# Proteome of normal density neutrophils from the peripheral blood of healthy human donors [1-417 of 5006]

Neutrophils were isolated immunomagnetically from the whole blood of healthy volunteers. They were then separated on a discontinuous Percoll gradient, and the normal density fraction was taken. These cells are the control reference for blood neutrophils from people with glioblastoma, the most common malignant primary brain tumour in adults.

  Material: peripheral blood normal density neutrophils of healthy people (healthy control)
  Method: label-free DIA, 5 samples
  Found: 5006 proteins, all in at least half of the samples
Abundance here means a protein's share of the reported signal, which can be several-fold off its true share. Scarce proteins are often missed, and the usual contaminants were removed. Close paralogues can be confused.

Protein S100-A9 (S100A9): 5.3%; Lactotransferrin (LTF): 5.3%; Actin, cytoplasmic 1 (ACTB): 4.2%; Protein S100-A8 (S100A8): 3.5%; Neutrophil defensin 1 (DEFA1): 3.3%; Myeloperoxidase (MPO): 2.9%; Histone H4 (H4C1): 2.8%; Histone H2B type 2-F (H2BC18): 2.7%; Cathepsin G (CTSG): 2.2%; Histone H2A type 1 (H2AC11/H2AC12/H2AC14): 2.1%; Neutrophil elastase (ELANE): 1.6%; Myosin-9 (MYH9): 1.3%; Histone H1.4 (H1-4): 1%; Histone H3.1 (H3C1): 0.92%; Myeloblastin (PRTN3): 0.88%; Vimentin (VIM): 0.84%; Transketolase (TKT): 0.79%; Plastin-2 (LCP1): 0.74%; Annexin A1 (ANXA1): 0.71%; Leukocyte elastase inhibitor (SERPINB1): 0.68%; 6-phosphogluconate dehydrogenase, decarboxylating (PGD): 0.67%; Azurocidin (AZU1): 0.66%.
Neutrophil gelatinase-associated lipocalin (LCN2): 0.66%; Pyruvate kinase PKM (PKM): 0.64%; Matrix metalloproteinase-9 (MMP9): 0.63%; Myeloid cell nuclear differentiation antigen (MNDA): 0.63%; Glyceraldehyde-3-phosphate dehydrogenase (GAPDH): 0.6%; Filamin-A (FLNA): 0.59%; Annexin A3 (ANXA3): 0.57%; Gelsolin (GSN): 0.51%; Alpha-actinin-1 (ACTN1): 0.5%; Phosphoglycerate kinase 1 (PGK1): 0.49%; Integrin beta-2 (ITGB2): 0.44%; Glucose-6-phosphate isomerase (GPI): 0.41%; Integrin alpha-M (ITGAM): 0.4%; Lysozyme C (LYZ): 0.4%; Histone H1.5 (H1-5): 0.39%; Coronin-1A (CORO1A): 0.37%; Annexin A6 (ANXA6): 0.34%; Heat shock 70 kDa protein 1A (HSPA1A/HSPA1B): 0.34%; Transaldolase (TALDO1): 0.33%; Glucose-6-phosphate 1-dehydrogenase (G6PD): 0.33%; Rho GDP-dissociation inhibitor 2 (ARHGDIB): 0.31%; Eosinophil cationic protein (RNASE3): 0.3%.
Peptidyl-prolyl cis-trans isomerase A (PPIA): 0.3%; Alpha-enolase (ENO1): 0.3%; L-lactate dehydrogenase A chain (LDHA): 0.29%; Grancalcin (GCA): 0.29%; Moesin (MSN): 0.29%; Bactericidal permeability-increasing protein (BPI): 0.29%; Catalase (CAT): 0.29%; Ras GTPase-activating-like protein IQGAP1 (IQGAP1): 0.29%; Cofilin-1 (CFL1): 0.28%; Fructose-bisphosphate aldolase A (ALDOA): 0.28%; Adenylyl cyclase-associated protein 1 (CAP1): 0.28%; Profilin-1 (PFN1): 0.26%; Vinculin (VCL): 0.25%; 14-3-3 protein beta/alpha (YWHAB): 0.24%; Talin-1 (TLN1): 0.23%; Leukotriene A-4 hydrolase (LTA4H): 0.22%; Beta-actin-like protein 2 (ACTBL2): 0.22%; Glutathione S-transferase P (GSTP1): 0.22%; Hemoglobin subunit beta (HBB): 0.21%; Glycogen phosphorylase, liver form (PYGL): 0.21%; Haptoglobin (HP): 0.2%; Phosphoglycerate mutase 1 (PGAM1): 0.2%.
Radixin (RDX): 0.19%; Spectrin alpha chain, non-erythrocytic 1 (SPTAN1): 0.19%; Tubulin alpha-1B chain (TUBA1B): 0.19%; Heat shock cognate 71 kDa protein (HSPA8): 0.19%; Actin-related protein 2/3 complex subunit 2 (ARPC2): 0.19%; Stomatin (STOM): 0.19%; Actin-related protein 3 (ACTR3): 0.19%; Guanine nucleotide-binding protein G(i) subunit alpha-2 (GNAI2): 0.18%; Arginase-1 (ARG1): 0.18%; Receptor-type tyrosine-protein phosphatase C (PTPRC): 0.17%; Protein disulfide-isomerase (P4HB): 0.17%; Neutrophil collagenase (MMP8): 0.17%; Tubulin beta-4B chain (TUBB4B): 0.16%; Protein-arginine deiminase type-4 (PADI4): 0.16%; Hexokinase-3 (HK3): 0.16%; Dysferlin (DYSF): 0.16%; Tyrosine-protein kinase BTK (BTK): 0.15%; WD repeat-containing protein 1 (WDR1): 0.15%; Albumin (ALB): 0.15%; Cathelicidin antimicrobial peptide (CAMP): 0.15%; Unconventional myosin-If (MYO1F): 0.15%; Tropomyosin alpha-4 chain (TPM4): 0.15%.
Ubiquitin-ribosomal protein eS31 fusion protein (RPS27A): 0.14%; F-actin-capping protein subunit beta (CAPZB): 0.14%; Myosin regulatory light chain 12B (MYL12B/MYL12A): 0.14%; Histone H3-7 (H3-7): 0.13%; Cullin-5 (CUL5): 0.13%; E3 ubiquitin-protein ligase HUWE1 (HUWE1): 0.13%; Nicotinamide phosphoribosyltransferase (NAMPT): 0.13%; Rab GDP dissociation inhibitor beta (GDI2): 0.13%; Actin-related protein 2 (ACTR2): 0.13%; Neutrophil cytosol factor 2 (NCF2): 0.13%; Heat shock protein HSP 90-beta (HSP90AB1): 0.13%; Transforming protein RhoA (RHOA): 0.13%; Spectrin beta chain, non-erythrocytic 1 (SPTBN1): 0.12%; Adipocyte plasma membrane-associated protein (APMAP): 0.12%; Fermitin family homolog 3 (FERMT3): 0.12%; Ras-related C3 botulinum toxin substrate 1 (RAC1): 0.12%; Actin-related protein 2/3 complex subunit 4 (ARPC4): 0.12%; Clathrin heavy chain 1 (CLTC): 0.12%; Heterogeneous nuclear ribonucleoproteins A2/B1 (HNRNPA2B1): 0.12%; Histone H2B type 1-J (H2BC11): 0.12%; Neutrophil cytosol factor 1 (NCF1): 0.11%; Lamin-B1 (LMNB1): 0.11%.
Calnexin (CANX): 0.11%; Annexin A11 (ANXA11): 0.11%; Alpha-actinin-4 (ACTN4): 0.11%; Cytoplasmic dynein 1 heavy chain 1 (DYNC1H1): 0.11%; Protein disulfide-isomerase A3 (PDIA3): 0.11%; Plectin (PLEC): 0.11%; 14-3-3 protein zeta/delta (YWHAZ): 0.11%; Triosephosphate isomerase (TPI1): 0.11%; Chloride intracellular channel protein 1 (CLIC1): 0.11%; Chitinase-3-like protein 1 (CHI3L1): 0.1%; Ras-related protein Rab-7a (RAB7A): 0.1%; ADP-ribosylation factor 3 (ARF3/ARF1): 0.1%; Annexin A4 (ANXA4): 0.1%; Actin-related protein 2/3 complex subunit 1B (ARPC1B): 0.1%; Ubiquitin-like modifier-activating enzyme 1 (UBA1): 0.1%; Chitotriosidase-1 (CHIT1): 0.1%; Synaptic vesicle membrane protein VAT-1 homolog (VAT1): 0.099%; Core histone macro-H2A.1 (MACROH2A1): 0.098%; CYFIP-related Rac1 interactor B (CYRIB): 0.097%; NADPH oxidase 2 (CYBB): 0.096%; Neutrophil cytosol factor 4 (NCF4): 0.095%; High mobility group protein B2 (HMGB2): 0.094%.
Calpain-1 catalytic subunit (CAPN1): 0.093%; Tyrosine-protein phosphatase non-receptor type 6 (PTPN6): 0.092%; Peptidyl-prolyl cis-trans isomerase E (PPIE): 0.092%; Nesprin-1 (SYNE1): 0.092%; Elongation factor 1-alpha 1 (EEF1A1): 0.091%; Protein-arginine deiminase type-2 (PADI2): 0.091%; Endoplasmic reticulum chaperone BiP (HSPA5): 0.09%; Actin-related protein 2/3 complex subunit 5 (ARPC5): 0.089%; DNA-dependent protein kinase catalytic subunit (PRKDC): 0.085%; Peroxiredoxin-6 (PRDX6): 0.085%; Copine-3 (CPNE3): 0.084%; Brain acid soluble protein 1 (BASP1): 0.084%; Purine nucleoside phosphorylase (PNP): 0.084%; Peroxiredoxin-5, mitochondrial (PRDX5): 0.082%; Transitional endoplasmic reticulum ATPase (VCP): 0.082%; Elongation factor 2 (EEF2): 0.08%; Peptidoglycan recognition protein 1 (PGLYRP1): 0.08%; Phosphoglucomutase-1 (PGM1): 0.08%; Glutathione S-transferase omega-1 (GSTO1): 0.079%; Maltase-glucoamylase (MGAM): 0.079%; Olfactomedin-4 (OLFM4): 0.079%; Macrophage-capping protein (CAPG): 0.079%.
Calreticulin (CALR): 0.077%; Protein phosphatase 3 catalytic subunit alpha (PPP3CA): 0.077%; ATP synthase F(1) complex subunit beta, mitochondrial (ATP5F1B): 0.077%; Non-histone chromosomal protein HMG-17 (HMGN2): 0.077%; Hemoglobin subunit alpha (HBA1): 0.076%; Ras-related protein Rap-1b (RAP1B): 0.074%; Malate dehydrogenase, cytoplasmic (MDH1): 0.074%; Rho GDP-dissociation inhibitor 1 (ARHGDIA): 0.072%; Major vault protein (MVP): 0.072%; Annexin A5 (ANXA5): 0.071%; UTP--glucose-1-phosphate uridylyltransferase (UGP2): 0.071%; Peptide-N(4)-(N-acetyl-beta-glucosaminyl)asparagine amidase (NGLY1): 0.07%; Cell division control protein 42 homolog (CDC42): 0.07%; Myosin light polypeptide 6 (MYL6): 0.068%; Arachidonate 5-lipoxygenase-activating protein (ALOX5AP): 0.067%; Thioredoxin (TXN): 0.067%; Heat shock protein HSP 90-alpha (HSP90AA1): 0.067%; EF-hand domain-containing protein D2 (EFHD2): 0.067%; F-actin-capping protein subunit alpha-2 (CAPZA2): 0.066%; Adenylosuccinate synthetase isozyme 2 (ADSS2): 0.066%; Polyunsaturated fatty acid 5-lipoxygenase (ALOX5): 0.066%; Ras-related protein Rab-11B (RAB11B): 0.065%.
Tropomyosin alpha-3 chain (TPM3): 0.065%; CD63 antigen (CD63): 0.064%; ATP-citrate synthase (ACLY): 0.064%; Non-secretory ribonuclease (RNASE2): 0.064%; L-lactate dehydrogenase B chain (LDHB): 0.064%; Tubulin beta chain (TUBB): 0.064%; Endoplasmin (HSP90B1): 0.063%; F-actin-capping protein subunit alpha-1 (CAPZA1): 0.063%; Cell adhesion molecule CEACAM8 (CEACAM8): 0.063%; Heterochromatin protein 1-binding protein 3 (HP1BP3): 0.063%; Ras-related C3 botulinum toxin substrate 2 (RAC2): 0.062%; Phospholipase B-like 1 (PLBD1): 0.062%; EH domain-containing protein 1 (EHD1): 0.062%; Heterogeneous nuclear ribonucleoprotein U (HNRNPU): 0.061%; Integrin alpha-X (ITGAX): 0.061%; High mobility group protein B1 (HMGB1): 0.061%; Protein S100-A4 (S100A4): 0.061%; ATP synthase F(1) complex subunit alpha, mitochondrial (ATP5F1A): 0.06%; Glycogen phosphorylase, brain form (PYGB): 0.059%; Beta-centractin (ACTR1B): 0.059%; EH domain-containing protein 3 (EHD3): 0.058%; Cytidine deaminase (CDA): 0.058%.
Dedicator of cytokinesis protein 2 (DOCK2): 0.057%; Nucleoside diphosphate kinase B (NME2): 0.056%; T-complex protein 1 subunit theta (CCT8): 0.056%; Delta(14)-sterol reductase LBR (LBR): 0.055%; Neutral alpha-glucosidase AB (GANAB): 0.055%; Ras GTPase-activating-like protein IQGAP2 (IQGAP2): 0.054%; DnaJ homolog subfamily C member 13 (DNAJC13): 0.054%; Actin-related protein 2/3 complex subunit 3 (ARPC3): 0.053%; Beta-enolase (ENO3): 0.053%; Dynamin-2 (DNM2): 0.053%; Diacylglycerol kinase alpha (DGKA): 0.052%; Guanine nucleotide-binding protein G(I)/G(S)/G(T) subunit beta-2 (GNB2): 0.052%; ADP-ribosyl cyclase/cyclic ADP-ribose hydrolase 2 (BST1): 0.052%; Heterogeneous nuclear ribonucleoprotein D0 (HNRNPD): 0.052%; Coactosin-like protein (COTL1): 0.051%; Intercellular adhesion molecule 3 (ICAM3): 0.051%; Ras-related protein Rab-27A (RAB27A): 0.051%; Galectin-10 (CLC): 0.05%; Puromycin-sensitive aminopeptidase (NPEPPS): 0.05%; Flotillin-1 (FLOT1): 0.05%; Peptidyl-prolyl cis-trans isomerase B (PPIB): 0.05%; Protein S100-A6 (S100A6): 0.05%.
Flotillin-2 (FLOT2): 0.05%; Cell adhesion molecule CEACAM6 (CEACAM6): 0.05%; Protein kinase C delta type (PRKCD): 0.049%; Protein S100-A12 (S100A12): 0.049%; Dynamin-like GTPase OPA1, mitochondrial (OPA1): 0.049%; Proteasome activator complex subunit 1 (PSME1): 0.049%; GTP-binding nuclear protein Ran (RAN): 0.049%; Ras-related protein Rab-44 (RAB44): 0.048%; ATP-dependent RNA helicase DDX39A (DDX39A): 0.048%; Integrator complex subunit 1 (INTS1): 0.047%; Histone H2A.Z (H2AZ1/H2AZ2): 0.047%; Receptor-type tyrosine-protein phosphatase eta (PTPRJ): 0.047%; Alpha-1-antitrypsin (SERPINA1): 0.047%; Glutathione reductase, mitochondrial (GSR): 0.046%; Sulfide:quinone oxidoreductase, mitochondrial (SQOR): 0.046%; 14-3-3 protein epsilon (YWHAE): 0.046%; CD177 antigen (CD177): 0.045%; Endoplasmic reticulum resident protein 29 (ERP29): 0.045%; Heterogeneous nuclear ribonucleoprotein K (HNRNPK): 0.045%; N-acetyl-D-glucosamine kinase (NAGK): 0.045%; Formin-like protein 1 (FMNL1): 0.045%; Phosphopentomutase (PGM2): 0.045%.
Vasodilator-stimulated phosphoprotein (VASP): 0.045%; Programmed cell death 6-interacting protein (PDCD6IP): 0.045%; Drebrin-like protein (DBNL): 0.045%; Heterogeneous nuclear ribonucleoprotein M (HNRNPM): 0.044%; Rho-related GTP-binding protein RhoG (RHOG): 0.044%; Malate dehydrogenase, mitochondrial (MDH2): 0.044%; Coatomer subunit alpha (COPA): 0.044%; 1-phosphatidylinositol 4,5-bisphosphate phosphodiesterase gamma-2 (PLCG2): 0.044%; Gamma-interferon-inducible protein 16 (IFI16): 0.044%; Cytochrome b-245 light chain (CYBA): 0.043%; Glia maturation factor gamma (GMFG): 0.043%; Tyrosine-protein kinase Fgr (FGR): 0.043%; X-ray repair cross-complementing protein 6 (XRCC6): 0.042%; Lamin-B2 (LMNB2): 0.042%; DNA repair nuclease/redox regulator APEX1 (APEX1): 0.041%; Serpin B8 (SERPINB8): 0.041%; Glycogenin-1 (GYG1): 0.04%; Splicing factor, proline- and glutamine-rich (SFPQ): 0.04%; Long-chain-fatty-acid--CoA ligase 1 (ACSL1): 0.04%; Elongation factor 1-gamma (EEF1G): 0.04%; Serpin B10 (SERPINB10): 0.04%; High mobility group protein B3 (HMGB3): 0.04%.
Lymphocyte-specific protein 1 (LSP1): 0.039%; PML-RARA-regulated adapter molecule 1 (PRAM1): 0.039%; Heterogeneous nuclear ribonucleoproteins C1/C2 (HNRNPC): 0.038%; C-1-tetrahydrofolate synthase, cytoplasmic (MTHFD1): 0.038%; Ficolin-1 (FCN1): 0.038%; Resistin (RETN): 0.038%; V-type proton ATPase catalytic subunit A (ATP6V1A): 0.038%; Glucosidase 2 subunit beta (PRKCSH): 0.038%; ATP-dependent 6-phosphofructokinase, liver type (PFKL): 0.038%; Proteasome subunit alpha type-6 (PSMA6): 0.038%; Ras-related protein Rab-5B (RAB5B): 0.037%; 1,4-alpha-glucan-branching enzyme (GBE1): 0.037%; Aminopeptidase N (ANPEP): 0.036%; AMP deaminase 3 (AMPD3): 0.036%; Serpin B6 (SERPINB6): 0.036%; T-complex protein 1 subunit gamma (CCT3): 0.036%; Osteoclast-stimulating factor 1 (OSTF1): 0.036%; Sarcoplasmic/endoplasmic reticulum calcium ATPase 3 (ATP2A3): 0.036%; Heterogeneous nuclear ribonucleoprotein A1 (HNRNPA1): 0.036%; Coiled-coil domain-containing protein 88B (CCDC88B): 0.036%; Unconventional myosin-Ig (MYO1G): 0.036%; Heterogeneous nuclear ribonucleoprotein U-like protein 2 (HNRNPUL2): 0.035%.
Protein disulfide-isomerase A4 (PDIA4): 0.035%; Hexokinase-1 (HK1): 0.035%; WAS/WASL-interacting protein family member 1 (WIPF1): 0.035%; Glycogen debranching enzyme (AGL): 0.035%; 60 kDa heat shock protein, mitochondrial (HSPD1): 0.034%; Cullin-associated NEDD8-dissociated protein 1 (CAND1): 0.034%; Vesicle-fusing ATPase (NSF): 0.034%; Dolichyl-diphosphooligosaccharide--protein glycosyltransferase subunit 1 (RPN1): 0.034%; Aminopeptidase B (RNPEP): 0.034%; Phospholipid-transporting ATPase IA (ATP8A1): 0.034%; Structural maintenance of chromosomes flexible hinge domain-containing protein 1 (SMCHD1): 0.034%; Hepatoma-derived growth factor (HDGF): 0.034%; Cathepsin S (CTSS): 0.034%; Sortilin-related receptor (SORL1): 0.034%; Tyrosine-protein kinase HCK (HCK): 0.034%; Vacuolar protein sorting-associated protein 35 (VPS35): 0.033%; Sulfhydryl oxidase 1 (QSOX1): 0.033%; Heat shock 70 kDa protein 4 (HSPA4): 0.033%; Tropomyosin alpha-1 chain (TPM1): 0.033%; Na(+)/H(+) exchange regulatory cofactor NHE-RF1 (NHERF1): 0.033%; Defensin alpha 4 (DEFA4): 0.033%; Nucleolin (NCL): 0.033%.
Adapter SH3BGRL (SH3BGRL): 0.032%; Calponin-2 (CNN2): 0.032%; Proteasome subunit beta type-1 (PSMB1): 0.032%; Proteasome subunit alpha type-1 (PSMA1): 0.032%; Lysophosphatidylcholine acyltransferase 2 (LPCAT2): 0.032%; Protein unc-13 homolog D (UNC13D): 0.032%; Nesprin-2 (SYNE2): 0.032%; Reticulon-3 (RTN3): 0.032%; Complement receptor type 1 (CR1): 0.032%; Proteasome subunit alpha type-7 (PSMA7): 0.032%; V-type proton ATPase 116 kDa subunit a 3 (TCIRG1): 0.032%; Stress-induced-phosphoprotein 1 (STIP1): 0.032%; AP-1 complex subunit beta-1 (AP1B1): 0.031%; Alpha-1-acid glycoprotein 1 (ORM1): 0.031%; Coronin-7 (CORO7): 0.031%; Rho guanine nucleotide exchange factor 1 (ARHGEF1): 0.031%; Pentraxin-related protein PTX3 (PTX3): 0.031%; Cation-independent mannose-6-phosphate receptor (IGF2R): 0.03%; Hypoxanthine-guanine phosphoribosyltransferase (HPRT1): 0.03%; Ribonuclease inhibitor (RNH1): 0.03%; NLR family CARD domain-containing protein 4 (NLRC4): 0.03%; Protein S100-A11 (S100A11): 0.03%.
UDP-glucose:glycoprotein glucosyltransferase 1 (UGGT1): 0.03%; Copine-1 (CPNE1): 0.03%; Adenosylhomocysteinase (AHCY): 0.03%; Tyrosine-protein kinase SYK (SYK): 0.03%; Isocitrate dehydrogenase [NADP], mitochondrial (IDH2): 0.03%; Heterogeneous nuclear ribonucleoprotein L (HNRNPL): 0.029%; ATP-dependent RNA helicase A (DHX9): 0.029%; Structural maintenance of chromosomes protein 3 (SMC3): 0.029%; Pyridoxal kinase (PDXK): 0.029%; Histone H1.10 (H1-10): 0.029%; Eukaryotic initiation factor 4A-I (EIF4A1): 0.029%; Phosphatidylinositol 3,4,5-trisphosphate 5-phosphatase 1 (INPP5D): 0.029%; Isocitrate dehydrogenase [NADP] cytoplasmic (IDH1): 0.029%; Acylamino-acid-releasing enzyme (APEH): 0.029%; Annexin A7 (ANXA7): 0.029%; Filamin-C (FLNC): 0.029%; ADP/ATP translocase 2 (SLC25A5): 0.029%; Growth factor receptor-bound protein 2 (GRB2): 0.029%; Splicing factor 3B subunit 3 (SF3B3): 0.029%; ERO1-like protein alpha (ERO1A): 0.029%; V-type proton ATPase subunit B, brain isoform (ATP6V1B2): 0.029%; Rho-associated protein kinase 1 (ROCK1): 0.029%.
Apolipoprotein B receptor (APOBR): 0.029%; Dedicator of cytokinesis protein 8 (DOCK8): 0.028%; Protein diaphanous homolog 1 (DIAPH1): 0.028%; Calmodulin-1 (CALM1/CALM2/CALM3): 0.028%; Syntaxin-binding protein 2 (STXBP2): 0.028%; Heterogeneous nuclear ribonucleoprotein A3 (HNRNPA3): 0.028%; Translocator protein (TSPO): 0.028%; Very long-chain specific acyl-CoA dehydrogenase, mitochondrial (ACADVL): 0.028%; Ras-related protein Rab-21 (RAB21): 0.028%; Torsin-1A-interacting protein 1 (TOR1AIP1): 0.028%; Leucine-rich repeat serine/threonine-protein kinase 2 (LRRK2): 0.028%; Apoptotic protease-activating factor 1 (APAF1): 0.028%; Tyrosine-protein phosphatase non-receptor type substrate 1 (SIRPA): 0.028%; Trifunctional enzyme subunit beta, mitochondrial (HADHB): 0.028%; Cytochrome P450 4F3 (CYP4F3): 0.027%; Perilipin-3 (PLIN3): 0.027%; Cytoplasmic FMR1-interacting protein 2 (CYFIP2): 0.027%; Hematopoietic lineage cell-specific protein (HCLS1): 0.027%; Protein flightless-1 homolog (FLII): 0.027%; Glycogen [starch] synthase, muscle (GYS1): 0.027%; Small ribosomal subunit protein uS3 (RPS3): 0.027%; NAD-dependent malic enzyme, mitochondrial (ME2): 0.027%.
Pro-interleukin-16 (IL16): 0.027%; Ubiquitin-conjugating enzyme E2 N (UBE2N): 0.027%; Aspartate--tRNA ligase, cytoplasmic (DARS1): 0.027%; Ras-related protein Rab-10 (RAB10): 0.027%; Protein disulfide-isomerase A6 (PDIA6): 0.027%; X-ray repair cross-complementing protein 5 (XRCC5): 0.027%; Lamina-associated polypeptide 2, isoforms beta/gamma (TMPO): 0.027%; RAC-alpha serine/threonine-protein kinase (AKT1): 0.026%; Rho GTPase-activating protein 9 (ARHGAP9): 0.026%; Parkinson disease protein 7 (PARK7): 0.026%; Poly(rC)-binding protein 1 (PCBP1): 0.026%; V-type proton ATPase subunit E 1 (ATP6V1E1): 0.026%; Bifunctional glutamate/proline--tRNA ligase (EPRS1): 0.026%; Rab GDP dissociation inhibitor alpha (GDI1): 0.026%; Arf-GAP with Rho-GAP domain, ANK repeat and PH domain-containing protein 1 (ARAP1): 0.026%; Trifunctional enzyme subunit alpha, mitochondrial (HADHA): 0.026%; Tryptophan--tRNA ligase, cytoplasmic (WARS1): 0.026%; Importin subunit beta-1 (KPNB1): 0.026%; Serine/threonine-protein kinase 10 (STK10): 0.026%; Neurobeachin-like protein 2 (NBEAL2): 0.026%; Proto-oncogene vav (VAV1): 0.026%; T-complex protein 1 subunit zeta (CCT6A): 0.025%.
AP-2 complex subunit alpha-1 (AP2A1): 0.025%; Aldehyde dehydrogenase, mitochondrial (ALDH2): 0.025%; Filamin-B (FLNB): 0.025%; WW domain-binding protein 2 (WBP2): 0.025%; T-complex protein 1 subunit eta (CCT7): 0.025%; Dipeptidyl peptidase 1 (CTSC): 0.025%; Proteasome subunit alpha type-4 (PSMA4): 0.025%; Stathmin (STMN1): 0.025%; Protein DEK (DEK): 0.025%; Pre-mRNA-processing-splicing factor 8 (PRPF8): 0.025%; Non-POU domain-containing octamer-binding protein (NONO): 0.025%; Histone H2A type 2-B (H2AC21): 0.025%; Dihydropyrimidinase-related protein 2 (DPYSL2): 0.025%; T-complex protein 1 subunit alpha (TCP1): 0.025%; cAMP-dependent protein kinase type I-alpha regulatory subunit (PRKAR1A): 0.025%; Lysosomal Pro-X carboxypeptidase (PRCP): 0.025%; Adenylate kinase 2, mitochondrial (AK2): 0.024%; Serine/threonine-protein phosphatase PP1-alpha catalytic subunit (PPP1CA): 0.024%; Ras-related protein Rab-14 (RAB14): 0.024%; Acidic leucine-rich nuclear phosphoprotein 32 family member A (ANP32A): 0.024%; Pantetheine hydrolase VNN2 (VNN2): 0.024%.

The antimicrobial armoury dominates the list: the calprotectin subunits S100A8 and S100A9, lactotransferrin, neutrophil defensin 1, myeloperoxidase, cathepsin G, elastase and proteinase 3 all rank near the top. Core histones and pentose phosphate pathway enzymes (transketolase, 6-phosphogluconate dehydrogenase, G6PD) are also prominent. Eosinophil cationic protein (RNASE3) is also detected, at far lower abundance than the main neutrophil granule proteins.